Title: Mus musculus Mdm1 Nuclear protein MDM1

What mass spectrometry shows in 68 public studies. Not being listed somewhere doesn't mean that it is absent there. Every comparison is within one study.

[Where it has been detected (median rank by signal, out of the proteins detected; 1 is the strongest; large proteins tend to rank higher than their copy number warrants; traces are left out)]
• alveolar type 2 cells — no. 400 of 3700 (1 study)
• pancreatic cancer cells — no. 1000 of 7100 (1 study)
• hippocampal neurons — no. 1500 of 8000 (1 study)
• IMG microglial cells — no. 1900 of 7300 (1 study)
• neural retina — no. 1800 of 6200 (2 studies, 1600 to 1900)
• type II pneumocytes — no. 970 of 1600 (1 study)
• olfactory bulb — no. 1700 of 3600 (1 study)
• retina — no. 2100 of 4500 (9 studies, middle half 1000 to 2300)
• RAW264.7 cells — no. 1700 of 2800 (1 study)
• glomerulus — no. 2900 of 7400 (2 studies, 2600 to 3100)
• bone marrow neutrophils — no. 2600 of 4200 (1 study)
• astrocytes — no. 3300 of 6200 (1 study)
• microglia — no. 3500 of 6700 (4 studies, 2900 to 4600)
• CD8+ T cells — no. 3800 of 7400 (2 studies, 2900 to 4800)
• B cells — no. 3500 of 6000 (1 study)
• striatum — no. 4300 of 8800 (1 study)
• naive CD4+ T cells — no. 3100 of 4500 (1 study)
• femur — no. 3700 of 6200 (1 study)
• T cells — no. 3700 of 6100 (1 study)
• brain — no. 4600 of 9400 (3 studies, 440 to 5600)
• pancreatic islets — no. 4400 of 8400 (3 studies, 3600 to 5400)
• forebrain — no. 4200 of 7600 (1 study)
• CD4+ T cells — no. 4200 of 7100 (3 studies, 3600 to 4800)
• lung — no. 3700 of 5700 (7 studies, 1900 to 5900)
• Neuro-2a cells — no. 4300 of 7200 (2 studies, 3400 to 5100)
• round spermatids — no. 4300 of 7000 (1 study)
• liver — no. 4800 of 8100 (2 studies, 3600 to 5900)
• colon — no. 4400 of 7000 (2 studies, 2700 to 6100)
• spinal cord — no. 4500 of 6900 (1 study)
• kidney glomerulus — no. 5100 of 8800 (1 study)
• kidney — no. 5600 of 11000 (1 study)
• testis — no. 5100 of 8400 (1 study)
• spermatocytes — no. 4600 of 7000 (1 study)
• MIN6 cells — no. 5200 of 8300 (1 study)
• glomeruli — no. 5800 of 9700 (1 study)

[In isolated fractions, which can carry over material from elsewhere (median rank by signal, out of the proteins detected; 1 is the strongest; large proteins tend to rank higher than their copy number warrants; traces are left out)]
• retina photoreceptor segments, photoreceptor segments — no. 310 of 3000 (1 study)

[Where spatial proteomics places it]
• mitochondrion (UniProt gives nucleus and cytoplasm) — cortical neurons

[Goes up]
• primary B cells from mouse lymph nodes; MYCi361 vs untreated, both activated: 2.4-fold (n=3)
• primary CD4+ T cells from mice transduced with a Foxk1 vector vs primary CD4+ T cells from mice transduced with an empty vector; FOXK1 overexpression vs empty vector, both activated with CD3/CD28 for 48 h: 1.5-fold (n=4)
• sorted male germ cells from mouse testis; round spermatids vs late diplotene spermatocytes: 4.2-fold (n=3)

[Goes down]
• primary B cells from mouse lymph nodes, activated in culture; LPS + IL-4 stimulation vs naive: 8.5-fold (n=3)
• primary B cells from mouse lymph nodes; activated vs naive: 5.2-fold (n=3)
• B cells purified from lymph nodes of adult C57BL/6 mice; anti-CD40 (40 h) vs naive: 3-fold (n=3)
• B cells purified from lymph nodes of adult C57BL/6 mice; anti-CD40 + IL-4 (40 h) vs naive: 14-fold (n=3)
• B cells purified from lymph nodes of adult C57BL/6 mice; anti-IgM (40 h) vs naive: 25-fold (n=3)
• B cells purified from lymph nodes of adult C57BL/6 mice; anti-IgM + anti-CD40 + IL-4 (40 h) vs naive: 22-fold (n=3)
• B cells purified from lymph nodes of adult C57BL/6 mice; anti-IgM + IL-4 (40 h) vs naive: 24-fold (n=3)
• primary CD4+ T cells from mice transduced with an empty vector; CD3/CD28 activation for 48 h vs non-stimulated, empty vector: 1.9-fold (n=4)
• CD8+ T cells from wild-type mice; CD3/CD28 stimulation for 48 h vs not stimulated, Foxk1 knockout: 5.5-fold (n=4)
• pancreatic islets of female mice; beta-cell Vps41 knockout vs floxed control: 2.4-fold (n=3)

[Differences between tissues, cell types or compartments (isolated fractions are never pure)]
• Mus musculus; kidney vs brain: 1.4-fold lower (n=2)
• Mus musculus; liver vs brain: 1.5-fold lower (n=2)
• mouse neural stem cells; nucleus vs whole cell input: 3.7-fold higher (n=4)
• mouse neural stem cells; nucleus vs cytosol: 4.7-fold higher (n=4)
• Mus musculus; outer nuclear layer vs photoreceptor segments, in control mice: 5.8-fold lower (n=6)

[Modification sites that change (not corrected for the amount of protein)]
• S124 phosphorylation (Q9D067): mouse 3T3-L1 adipocytes differentiated in culture; dexamethasone vs untreated, both insulin-stimulated: 3.6-fold higher (n=4)
• S127 phosphorylation (Q9D067): mouse 3T3-L1 adipocytes differentiated in culture; dexamethasone vs untreated, both insulin-stimulated: 3.5-fold higher (n=4)
• S418 phosphorylation (Q9D067): mouse Ba/F3 pro-B cells expressing JAK2; JAK2 V617F vs wild-type JAK2, both untreated: 2-fold higher (n=4)
• S539 phosphorylation (Q9D067): ULK1/ULK2 double knockout mouse embryonic fibroblasts; HBSS starvation (1 h) vs fed DMEM, in ULK1-re-expressing cells: 1.5-fold lower (n=5)
• S539 phosphorylation (Q9D067): Erk1-knockout, Erk2-null mouse embryonic stem cells expressing analogue-sensitive Erk2 Q103A and inducible cRAF-ErT2; 4OHT induction of cRAF-ErT2 (2 h) vs non-induced, both with DMSO: 2.3-fold higher (n=3)
• S555 phosphorylation (Q9D067): mouse Ba/F3 pro-B cells expressing JAK2; JAK2 V617F vs wild-type JAK2, both untreated: quantified only in WT untreated (n=4)
• S556 phosphorylation (Q9D067): mouse Ba/F3 pro-B cells expressing JAK2; JAK2 V617F vs wild-type JAK2, both untreated: quantified only in WT untreated (n=4)
• S556 phosphorylation (Q9D067): mouse Ba/F3 cells expressing FLT3-ITD with the insertion in the juxtamembrane domain; quizartinib (24 h) vs untreated: 4.3-fold higher (n=4)
• S677 and/or S680 phosphorylation (Q9D067): mouse 3T3-L1 adipocytes differentiated in culture; chronic insulin vs untreated, both insulin-stimulated: 2-fold lower (n=4)
• S683 and/or S687 phosphorylation (Q9D067): mouse Ba/F3 pro-B cells expressing JAK2; EPO vs untreated, wild-type JAK2: 1.5-fold lower (n=4)
• T402 phosphorylation (Q9D067): mouse Ba/F3 pro-B cells expressing JAK2 V617F; Ybx1 shRNA knockdown vs non-targeting shRNA: 2.4-fold lower (n=4)